== Ehhadh – Peroxisomal bifunctional enzyme, Rattus norvegicus [P07896] ==

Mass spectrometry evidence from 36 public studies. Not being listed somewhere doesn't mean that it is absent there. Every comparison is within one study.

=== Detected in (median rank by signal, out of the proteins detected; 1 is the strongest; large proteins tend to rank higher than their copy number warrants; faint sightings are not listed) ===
liver microtissues | rank 54 of 880 (1 study)
liver | rank 120 of 3000 (14 studies, middle half 74 to 160)
primary hepatocytes | rank 230 of 2200 (1 study)
kidney | rank 380 of 4000 (6 studies, 240 to 500)
kidney tubules | rank 640 of 5900 (1 study)
prostate | rank 1100 of 3900 (1 study)
glomerulus | rank 1400 of 6200 (1 study)
submandibular gland | rank 1300 of 4700 (1 study)
heart left ventricle | rank 1500 of 3400 (1 study)
right ventricle | rank 2100 of 5300 (1 study)
heart | rank 2000 of 4500 (6 studies, 1700 to 3600)
left ventricle | rank 2200 of 5400 (1 study)
cerebellum molecular layer | rank 3100 of 5100 (1 study)
left atrium | rank 3400 of 5600 (1 study)
right atrium | rank 3500 of 5700 (1 study)
brain | rank 3500 of 5500 (2 studies, 1500 to 5400)
cultured neuronal cells | rank 3700 of 6300 (1 study)
spinal cord | rank 3600 of 5500 (2 studies, 2900 to 4200)
frontal cortex | rank 4600 of 6700 (1 study)

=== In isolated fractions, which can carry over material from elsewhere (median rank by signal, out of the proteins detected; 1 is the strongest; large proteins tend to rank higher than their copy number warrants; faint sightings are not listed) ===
outer renal cortex, depleted of abundant proteins | rank 390 of 1500 (1 study)
liver, microsomes | rank 750 of 5400 (1 study)

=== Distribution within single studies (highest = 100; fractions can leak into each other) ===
right ventricle 100, left ventricle 87, left atrium 40, right atrium 27
liver 100, kidney 28, skeletal muscle 1, heart 1, down to testis 1
kidney 100, skeletal muscle 10, lung 2, testis 1

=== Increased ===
liver of adult male Sprague-Dawley rats fed a standard diet | low-dose disulfiram vs control diet | 1.5× (n=8)
liver of adult male Sprague-Dawley rats fed a standard diet | high-dose disulfiram vs control diet | 1.6× (n=8)
lung tissue of rats | 3 h after oleic acid vs before treatment | 1.5× (n=3)

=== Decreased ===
hearts of young Sprague-Dawley rats, males and females pooled | doxorubicin vs saline | 1.7× (n=6)

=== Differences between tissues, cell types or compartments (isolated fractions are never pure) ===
Rattus norvegicus | kidney vs lung | 66× higher (n=8, technical repeats)
Rattus norvegicus | kidney vs liver | 2.5× lower (n=3)
Rattus norvegicus | tubules vs glomeruli, after ex vivo perifusion | 4× higher (n=3)
heart tissue of rats | left atrium vs left ventricle | 2.2× lower (n=3)
Rattus norvegicus | lung vs kidney | 49× lower (n=4)
heart tissue of rats | right atrium vs right ventricle | 3.5× lower (n=3)
Rattus norvegicus | leg muscle vs kidney | 9.8× lower (n=4)
Rattus norvegicus | testis vs liver, both fresh frozen | 74× lower (n=4)
Rattus norvegicus | testis vs kidney | 81× lower (n=4)
Rattus norvegicus | testis vs liver | 9.9× lower (n=3)